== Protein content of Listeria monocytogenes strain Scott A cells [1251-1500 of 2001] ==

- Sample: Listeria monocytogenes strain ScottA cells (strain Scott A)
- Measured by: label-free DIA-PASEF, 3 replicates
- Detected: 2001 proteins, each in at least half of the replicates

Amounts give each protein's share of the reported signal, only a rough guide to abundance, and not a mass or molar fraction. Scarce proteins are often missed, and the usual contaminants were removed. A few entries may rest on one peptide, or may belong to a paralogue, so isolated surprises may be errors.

1251. mprF, Phosphatidylglycerol lysyltransferase [Q8Y6I9]; 89 ppm
1252. fbp, Fructose-1,6-bisphosphatase class 3 [Q8Y8R5]; 89 ppm
1253. lmo0537, Lmo0537 protein [Q8Y9J1]; 89 ppm
1254. ami, Autolysin, amidase [Q8Y496]; 89 ppm, found in 2 of 3
1255. lmo2352, Lmo2352 protein [Q8Y4T0]; 88 ppm
1256. lmo2823, Lmo2823 protein [Q8Y3L2]; 88 ppm
1257. lmo2465, Lmo2465 protein [Q8Y4H6]; 88 ppm
1258. lmo2403, Lmo2403 protein [Q8Y4N3]; 88 ppm
1259. lmo1728, Lmo1728 protein [Q8Y6F9]; 88 ppm
1260. lmo2751, Lmo2751 protein [Q8Y3T0]; 88 ppm
1261. pyrF, Orotidine 5'-phosphate decarboxylase [P58641]; 87 ppm
1262. lmo0597, Lmo0597 protein [Q8Y9D3]; 87 ppm
1263. lmo0493, Lmo0493 protein [Q8Y9N2]; 87 ppm
1264. rpe, Ribulose-phosphate 3-epimerase [Q8Y681]; 87 ppm
1265. lmo0099, Lmo0099 protein [Q8YAL9]; 87 ppm
1266. lmo2473, Gluconeogenesis factor [P58588]; 87 ppm
1267. lmo2156, Lmo2156 protein [Q8Y5B1]; 87 ppm
1268. lmo0437, Lmo0437 protein [Q8Y9T6]; 86 ppm
1269. lmo2112, Lmo2112 protein [Q8Y5F2]; 86 ppm
1270. lmo0025, UPF0309 protein lmo0025 [Q8YAT8]; 86 ppm
1271. ung2, Uracil-DNA glycosylase 2 [Q8Y7P6]; 86 ppm
1272. lmo0209, Uncharacterized protein Lmo0209 [P33381]; 86 ppm
1273. lmo1507, Lmo1507 protein [Q8Y719]; 86 ppm
1274. rpmH, Large ribosomal subunit protein bL34 [P66248]; 86 ppm
1275. lmo0776, Lmo0776 protein [Q8Y8W6]; 86 ppm
1276. lmo0512, Lmo0512 protein [Q8Y9L5]; 86 ppm
1277. lmo2416, Lmo2416 protein [Q8Y4M1]; 86 ppm
1278. murF, UDP-N-acetylmuramoyl-tripeptide--D-alanyl-D-alanine ligase [Q8Y8P0]; 86 ppm
1279. lmo0290, Lmo0290 protein [Q8YA69]; 86 ppm
1280. lmo1121, Lmo1121 protein [Q8Y7Z8]; 85 ppm
1281. lmo0864, Lmo0864 protein [Q8Y8N2]; 85 ppm
1282. lmo1890, Lmo1890 protein [Q8Y612]; 85 ppm
1283. dbpA, ATP-dependent RNA helicase DbpA [Q8Y7M8]; 85 ppm
1284. lmo1651, Lmo1651 protein [Q8Y6N3]; 85 ppm
1285. lmo1873, Dihydrofolate reductase [Q8Y627]; 85 ppm
1286. lmo1266, Lmo1266 protein [Q8Y7L1]; 85 ppm
1287. lmo0642, Lmo0642 protein [Q8Y991]; 85 ppm, found in 2 of 3
1288. lmo2837, Lmo2837 protein [Q8Y3J8]; 85 ppm, found in 2 of 3
1289. lmo2239, Lmo2239 protein [Q8Y537]; 85 ppm
1290. lmo0522, Lmo0522 protein [Q8Y9K5]; 85 ppm
1291. eutA, EutA protein [Q8Y7U6]; 84 ppm
1292. lmo1036, Lmo1036 protein [Q8Y881]; 84 ppm
1293. lmo1996, Lmo1996 protein [Q8Y5R0]; 84 ppm
1294. lmo1038, Lmo1038 protein [Q8Y879]; 84 ppm
1295. lmo1041, Lmo1041 protein [Q8Y876]; 84 ppm
1296. coaE, Dephospho-CoA kinase [Q8Y6W8]; 84 ppm
1297. lmo2669, Lmo2669 protein [Q8Y409]; 84 ppm
1298. lmo1477, Lmo1477 protein [Q8Y744]; 84 ppm
1299. cysE, Serine acetyltransferase [Q8YAB2]; 83 ppm
1300. lmo2095, Tagatose-6-phosphate kinase [Q8Y5G8]; 83 ppm
1301. lmo1366, Lmo1366 protein [Q8Y7C0]; 83 ppm
1302. lmo0602, Lmo0602 protein [Q8Y9D0]; 83 ppm
1303. lmo1867, Pyruvate, phosphate dikinase [Q8Y633]; 83 ppm
1304. lmo2660, Transketolase [Q8Y417]; 83 ppm
1305. ung1, Uracil-DNA glycosylase 1 [Q8Y9X7]; 83 ppm
1306. lmo0302, Lmo0302 protein [Q8YA59]; 83 ppm, found in 2 of 3
1307. lmo0946, Lmo0946 protein [Q8Y8F8]; 83 ppm
1308. lmo0453, Lmo0453 protein [Q8Y9S0]; 82 ppm
1309. lmo2748, Lmo2748 protein [Q8Y3T3]; 82 ppm
1310. lmo2361, Lmo2361 protein [Q928S1]; 81 ppm
1311. lmo2842, Catabolite control protein A [Q8Y3J3]; 81 ppm
1312. lmo0909, Lmo0909 protein [Q8Y8J2]; 81 ppm
1313. lmo2732, Lmo2732 protein [Q8Y3U9]; 81 ppm
1314. lmo0797, Lmo0797 protein [Q8Y8U5]; 81 ppm
1315. lmo0572, Lmo0572 protein [Q8Y9F6]; 81 ppm
1316. lmo1914, Lmo1914 protein [Q8Y5Y9]; 81 ppm
1317. lmo2234, Lmo2234 protein [Q8Y542]; 81 ppm
1318. recD2, ATP-dependent RecD2 DNA helicase [Q8Y717]; 81 ppm
1319. lmo1164, Corrinoid adenosyltransferase [Q8Y7V5]; 81 ppm
1320. lmo2401, Lmo2401 protein [Q8Y4N4]; 81 ppm
1321. lmo2804, Lmo2804 protein [Q8Y3N1]; 81 ppm
1322. lmo0820, Lmo0820 protein [Q8Y8S4]; 81 ppm
1323. lmo0133, Lmo0133 protein [Q8YAJ2]; 81 ppm
1324. lmo0731, Lmo0731 protein [Q8Y911]; 80 ppm
1325. dxs, 1-deoxy-D-xylulose-5-phosphate synthase [Q8Y7C1]; 80 ppm
1326. lmo0547, Lmo0547 protein [Q8Y9I1]; 80 ppm
1327. folA, 7,8-dihydroneopterin aldolase [Q8YAC1]; 80 ppm
1328. lmo0110, Lmo0110 protein [Q8YAK8]; 80 ppm
1329. lmo2769, Lmo2769 protein [Q8Y3R4]; 80 ppm
1330. rlmH, Ribosomal RNA large subunit methyltransferase H [Q8YA66]; 80 ppm
1331. lmo1196, Lmo1196 protein [Q8Y7S5]; 79 ppm
1332. lmo2831, Beta-phosphoglucomutase [Q8Y3K4]; 79 ppm
1333. lmo0195, Lmo0195 protein [Q8YAD6]; 79 ppm
1334. lmo1217, Lmo1217 protein [Q8Y7Q5]; 79 ppm
1335. lmo2830, Thioredoxin [Q8Y3K5]; 79 ppm
1336. lmo0289, Lmo0289 protein [Q8YA70]; 79 ppm
1337. lmo2083, Lmo2083 protein [Q8Y5H9]; 79 ppm
1338. lmo2582, Heme sensor protein HssS [Q8Y473]; 79 ppm
1339. lmo1019, Lmo1019 protein [Q8Y895]; 79 ppm
1340. lmo1645, Nuclease SbcCD subunit C [Q8Y6N9]; 79 ppm
1341. lmo0524, Lmo0524 protein [Q8Y9K3]; 79 ppm
1342. lmo0741, Lmo0741 protein [Q8Y901]; 78 ppm
1343. fni, Isopentenyl-diphosphate delta-isomerase [Q8Y7A5]; 78 ppm
1344. lmo2174, Lmo2174 protein [Q8Y595]; 78 ppm
1345. bglK, Beta-glucoside kinase [Q8Y3R9]; 78 ppm
1346. ispF, 2-C-methyl-D-erythritol 2,4-cyclodiphosphate synthase [Q8YAB4]; 78 ppm
1347. lmo1025, Lmo1025 protein [Q8Y890]; 78 ppm
1348. lmo1270, Signal peptidase I [Q8Y7K7]; 78 ppm
1349. lmo2439, Lmo2439 protein [Q8Y4J9]; 78 ppm
1350. lmo0775, Lmo0775 protein [Q8Y8W7]; 78 ppm
1351. lmo2540, Lmo2540 protein [Q8Y4B1]; 78 ppm
1352. lmo1584, Lmo1584 protein [Q8Y6U7]; 77 ppm
1353. lmo1964, Lmo1964 protein [Q8Y5U1]; 77 ppm
1354. lmo1511, Lmo1511 protein [Q8Y715]; 77 ppm
1355. lmo0852, Lmo0852 protein [Q8Y8P4]; 77 ppm
1356. lmo0273, Lmo0273 protein [Q8YA86]; 77 ppm
1357. lmo2000, Lmo2000 protein [Q8Y5Q6]; 77 ppm
1358. lmo1044, Lmo1044 protein [Q8Y873]; 77 ppm
1359. lmo0525, Lmo0525 protein [Q8Y9K2]; 77 ppm
1360. lmo2723, Lmo2723 protein [Q8Y3V8]; 77 ppm
1361. lmo1082, dTDP-4-dehydrorhamnose 3,5-epimerase [Q8Y836]; 77 ppm
1362. lmo0480, Lmo0480 protein [Q8Y9P4]; 77 ppm
1363. lmo1453, Lmo1453 protein [Q7AP64]; 76 ppm
1364. lmo2565, Lmo2565 protein [Q8Y490]; 76 ppm
1365. lmo1020, Lmo1020 protein [Q8Y894]; 76 ppm
1366. lmo1861, Lmo1861 protein [Q8Y639]; 76 ppm
1367. lmo0989, Lmo0989 protein [Q8Y8B9]; 76 ppm
1368. mnmE, tRNA modification GTPase MnmE [Q8Y3M4]; 75 ppm
1369. lmo1223, Lmo1223 protein [Q8Y7Q0]; 75 ppm
1370. lmo0454, Lmo0454 protein [Q8Y9R9]; 75 ppm
1371. lmo0769, Lmo0769 protein [Q8Y8X3]; 75 ppm
1372. lmo0212, Lmo0212 protein [Q8YAD2]; 75 ppm
1373. lmo1585, Lmo1585 protein [Q8Y6U6]; 75 ppm
1374. rpmF1, Large ribosomal subunit protein bL32A [Q8Y9N9]; 75 ppm
1375. lmo2080, Lmo2080 protein [Q8Y5I2]; 75 ppm
1376. lmo0580, Lmo0580 protein [Q8Y9E9]; 75 ppm
1377. lmo0826, Lmo0826 protein [Q8Y8R8]; 75 ppm
1378. lmo0888, mRNA interferase [Q8Y8L0]; 74 ppm
1379. lmo1748, Lmo1748 protein [Q8Y6D9]; 74 ppm
1380. lmo2643, Lmo2643 protein [Q8Y431]; 74 ppm
1381. lmo0311, Lmo0311 protein [Q8YA51]; 74 ppm
1382. lmo2730, Lmo2730 protein [Q8Y3V1]; 74 ppm
1383. lmo0541, Lmo0541 protein [Q8Y9I7]; 74 ppm
1384. lmo1049, Lmo1049 protein [Q8Y868]; 74 ppm
1385. lmo0688, Lmo0688 protein [Q8Y949]; 74 ppm
1386. lmo2517, Lmo2517 protein [Q8Y4D3]; 74 ppm
1387. lmo2400, Lmo2400 protein [Q8Y4N5]; 74 ppm
1388. lmo0944, Lmo0944 protein [Q8Y8G0]; 74 ppm
1389. aguA2, Putative agmatine deiminase 2 [Q8YAS3]; 74 ppm
1390. lmo1387, Lmo1387 protein [Q8Y7A2]; 74 ppm
1391. lmo0700, Lmo0700 protein [Q8Y941]; 73 ppm
1392. lmo1358, Lmo1358 protein [Q92BZ6]; 73 ppm
1393. lmo2099, Ascorbate-specific PTS system EIIA component [Q8Y5G4]; 73 ppm
1394. lmo1718, Lmo1718 protein [Q8Y6G8]; 73 ppm
1395. lmo0382, Lmo0382 protein [Q8Y9Y5]; 73 ppm
1396. actA, Actin assembly-inducing protein [P33379]; 73 ppm
1397. coaD, Phosphopantetheine adenylyltransferase [Q8Y5K7]; 73 ppm
1398. lmo0958, Lmo0958 protein [Q8Y8E6]; 73 ppm
1399. lmo1271, Signal peptidase I [Q8Y7K6]; 73 ppm
1400. lmo0138, Lmo0138 protein [Q8YAI8]; 73 ppm, found in 2 of 3
1401. lmo0713, Lmo0713 protein [Q8Y929]; 73 ppm
1402. lmo0011, diphosphomevalonate decarboxylase [Q8YAV2]; 73 ppm
1403. lmo1813, L-serine deaminase [Q8Y684]; 73 ppm
1404. lmo2251, Lmo2251 protein [Q8Y526]; 72 ppm
1405. lmo0716, Lmo0716 protein [Q8Y926]; 72 ppm
1406. lmo0178, Lmo0178 protein [Q8YAF1]; 72 ppm
1407. lmo0911, Lmo0911 protein [Q8Y8J0]; 72 ppm
1408. lmo2784, Lmo2784 protein [Q8Y3Q0]; 72 ppm
1409. eutB, Ethanolamine ammonia-lyase large subunit [Q8Y7U5]; 72 ppm
1410. lmo0260, Lmo0260 protein [Q8YA95]; 72 ppm
1411. lmo1323, Lmo1323 protein [Q8Y7F8]; 72 ppm
1412. lmo0954, Lmo0954 protein [Q8Y8F0]; 72 ppm
1413. lmo1880, Lmo1880 protein [Q8Y622]; 72 ppm
1414. hisB, Imidazoleglycerol-phosphate dehydratase [Q8Y9G2]; 72 ppm
1415. lmo1981, Lmo1981 protein [Q8Y5S4]; 72 ppm
1416. lipL, Lipoyl-[GcvH]:protein N-lipoyltransferase [Q8Y489]; 71 ppm
1417. lmo1518, Lmo1518 protein [Q7AP60]; 71 ppm
1418. lmo2334, Lmo2334 protein [Q8Y4U7]; 71 ppm
1419. mcsB, Protein-arginine kinase [Q48759]; 71 ppm
1420. lmo0031, Transcriptional regulator LacI family [Q8YAT2]; 71 ppm
1421. lmo1502, Putative pre-16S rRNA nuclease [Q8Y723]; 71 ppm
1422. lmo2504, Lmo2504 protein [Q8Y4E2]; 71 ppm
1423. lmo0617, Lmo0617 protein [Q8Y9B5]; 71 ppm
1424. lmo0555, Lmo0555 protein [Q8Y9H3]; 71 ppm, found in 2 of 3
1425. ispD, 2-C-methyl-D-erythritol 4-phosphate cytidylyltransferase [Q8YAB5]; 71 ppm
1426. lmo1057, Lmo1057 protein [Q8Y860]; 71 ppm
1427. ruvA, Holliday junction branch migration complex subunit RuvA [Q8Y6Z7]; 71 ppm
1428. lmo2580, Lmo2580 protein [Q8Y475]; 71 ppm
1429. lmo0626, Lmo0626 protein [Q8Y9A6]; 70 ppm, found in 2 of 3
1430. lmo2230, Lmo2230 protein [Q8Y546]; 70 ppm
1431. lmo1811, ATP-dependent DNA helicase RecG [Q8Y686]; 70 ppm
1432. thiE, Thiamine-phosphate synthase [Q8YA44]; 70 ppm, found in 2 of 3
1433. lmo2406, Lmo2406 protein [Q8Y4N0]; 70 ppm
1434. lmo1680, Lmo1680 protein [Q8Y6K4]; 70 ppm
1435. trpB, Tryptophan synthase beta chain [Q8Y6Q6]; 70 ppm
1436. lmo0325, Lmo0325 protein [Q8YA39]; 70 ppm
1437. lmo2060, Lmo2060 protein [Q8Y5K0]; 70 ppm
1438. lmo2056, Lmo2056 protein [Q8Y5K4]; 70 ppm
1439. dnaE, DNA polymerase III subunit alpha [Q8Y6V7]; 69 ppm
1440. lmo2373, Lmo2373 protein [Q8Y4R1]; 69 ppm
1441. lmo1817, Thiamine diphosphokinase [Q8Y682]; 69 ppm, found in 2 of 3
1442. lmo2683, Lmo2683 protein [Q8Y3Z5]; 69 ppm
1443. lmo1123, Lmo1123 protein [Q8Y7Z6]; 69 ppm
1444. lmo0459, Lmo0459 protein [Q8Y9R4]; 69 ppm
1445. lmo0935, Putative tRNA (cytidine(34)-2'-O)-methyltransferase [Q8Y8G9]; 69 ppm
1446. lmo0810, Lmo0810 protein [Q8Y8T4]; 69 ppm
1447. metN2, Methionine import ATP-binding protein MetN 2 [Q8Y4L8]; 69 ppm
1448. metN1, Methionine import ATP-binding protein MetN 1 [Q8YA75]; 69 ppm
1449. cbiG, CbiG protein [Q8Y7S3]; 69 ppm
1450. lmo0996, Methylated-DNA--protein-cysteine methyltransferase [Q8Y8B2]; 69 ppm
1451. lmo0291, Lmo0291 protein [Q8YA68]; 69 ppm
1452. fdhD, Sulfur carrier protein FdhD [Q8Y471]; 69 ppm
1453. cbiD, Cobalt-precorrin-5B C(1)-methyltransferase [Q8Y7S7]; 69 ppm
1454. lmo0799, Blue-light photoreceptor [P58724]; 69 ppm
1455. lmo0374, Lmo0374 protein [Q8Y9Z3]; 69 ppm, found in 2 of 3
1456. lmo0420, Lmo0420 protein [Q8Y9V0]; 69 ppm
1457. lmo0402, Lmo0402 protein [Q8Y9W7]; 69 ppm
1458. lmo2508, Lmo2508 protein [Q8Y4D9]; 68 ppm
1459. lmo2773, Lmo2773 protein [Q8Y3R0]; 68 ppm
1460. argG, Argininosuccinate synthase [Q8Y5H2]; 68 ppm
1461. hemA, Glutamyl-tRNA reductase [Q8Y6X4]; 68 ppm
1462. lmo1707, UPF0435 protein lmo1707 [Q8Y6H7]; 68 ppm
1463. lmo0708, Lmo0708 protein [Q8Y933]; 68 ppm
1464. lmo1671, Lmo1671 protein [Q8Y6L3]; 68 ppm
1465. lmo0908, Lmo0908 protein [Q8Y8J3]; 68 ppm
1466. lmo1606, Lmo1606 protein [Q8Y6S7]; 68 ppm
1467. lmo0612, Lmo0612 protein [Q8Y9C0]; 67 ppm
1468. lmo1638, Lmo1638 protein [Q8Y6P6]; 67 ppm
1469. lmo2738, Lmo2738 protein [Q8Y3U3]; 67 ppm
1470. lmo0520, Lmo0520 protein [Q8Y9K7]; 67 ppm
1471. lmo1913, Lmo1913 protein [Q8Y5Z0]; 67 ppm
1472. lmo0457, Lmo0457 protein [Q8Y9R6]; 67 ppm
1473. lmo0721, Putative fibronectin-binding protein [Q8Y921]; 67 ppm
1474. lmo2173, Lmo2173 protein [Q8Y596]; 67 ppm
1475. lmo2587, Lmo2587 protein [Q8Y468]; 67 ppm, found in 2 of 3
1476. lmo2249, Lmo2249 protein [Q8Y528]; 67 ppm, found in 2 of 3
1477. lmo0502, Lmo0502 protein [Q8Y9M4]; 67 ppm
1478. lmo1079, Lmo1079 protein [Q8Y839]; 67 ppm
1479. lmo1069, Lmo1069 protein [Q8Y849]; 67 ppm
1480. lmo2562, Lmo2562 protein [Q927T1]; 67 ppm
1481. ade, Adenine deaminase [Q8Y6E5]; 67 ppm
1482. whiA, Probable cell division protein WhiA [Q8Y4H0]; 67 ppm
1483. lmo0131, Lmo0131 protein [Q8YAJ4]; 67 ppm
1484. lmo2031, Pyridoxal phosphate homeostasis protein [Q8Y5M6]; 67 ppm
1485. lmo2050, UvrABC system protein A [Q8Y5K9]; 67 ppm
1486. lmo0022, Lmo0022 protein [Q8YAU1]; 67 ppm
1487. lmo2724, Lmo2724 protein [Q8Y3V7]; 67 ppm
1488. lmo0481, Lmo0481 protein [Q8Y9P3]; 66 ppm
1489. hisA, 1-(5-phosphoribosyl)-5-[(5-phosphoribosylamino)methylideneamino] imidazole-4-carboxamide isomerase [Q8Y9G4]; 66 ppm
1490. lmo1697, Lmo1697 protein [Q8Y6I7]; 66 ppm
1491. lmo0516, Lmo0516 protein [Q8Y9L1]; 66 ppm
1492. lmo0763, Lmo0763 protein [Q8Y8X9]; 66 ppm
1493. lmo1242, Lmo1242 protein [Q8Y7N2]; 66 ppm
1494. lmo0667, Lmo0667 protein [Q8Y966]; 66 ppm
1495. lmo2436, Lmo2436 protein [Q8Y4K2]; 66 ppm
1496. miaA, tRNA dimethylallyltransferase [Q8Y7I3]; 66 ppm
1497. lmo1852, Copper chaperone CopZ [Q8Y648]; 65 ppm
1498. lmo1394, Lmo1394 protein [Q8Y796]; 65 ppm
1499. lmo2244, Pseudouridine synthase [Q8Y532]; 65 ppm
1500. lmo0720, Lmo0720 protein [Q8Y922]; 65 ppm